Pseudomonas aeruginosa PA14_50810, Probable outer membrane protein [A0A0H2Z6N3]

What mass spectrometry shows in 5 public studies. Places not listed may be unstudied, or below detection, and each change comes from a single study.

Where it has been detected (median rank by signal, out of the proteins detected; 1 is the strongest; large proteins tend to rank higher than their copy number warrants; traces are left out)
- cultured cells [rank 1500 of 2600 (3 studies, 1300 to 1500)]

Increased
- transition to carbon starvation (immediately after switch) vs 48 h nitrogen starvation, in Pseudomonas aeruginosa UCBPP-PA14 cells in MOPS minimal medium: 5.4× (n=4)
- nutrient-replete growth vs 48 h nitrogen starvation, in Pseudomonas aeruginosa UCBPP-PA14 cells in MOPS minimal medium: 44× (n=4)

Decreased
- 24 h carbon starvation (after nitrogen starvation) vs 48 h nitrogen starvation, in Pseudomonas aeruginosa UCBPP-PA14 cells in MOPS minimal medium: 13× (n=4)
- 6 h vs 1 h of growth, in Pseudomonas aeruginosa PA14 liquid cultures: 1.8× (n=4)
- 10 h vs 1 h of growth, in Pseudomonas aeruginosa PA14 liquid cultures: 1.8× (n=4)